Pseudomonas putida hisE, Phosphoribosyl-ATP pyrophosphatase [Q88D14]

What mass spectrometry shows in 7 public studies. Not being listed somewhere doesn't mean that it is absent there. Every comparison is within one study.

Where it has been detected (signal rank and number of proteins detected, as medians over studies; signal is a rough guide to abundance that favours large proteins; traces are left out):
cultured cells — rank 1400 of 2100 (7 studies, 790 to 2100)

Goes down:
Pseudomonas putida KT2440 wild-type cells carrying plasmid pTE518; 0.5 g/L isoprenol vs glucose: 2.7x (n=2)
Pseudomonas putida KT2440 cells; 50 uM PQQ vs DMSO, start-phase culture: 1.7x (n=4)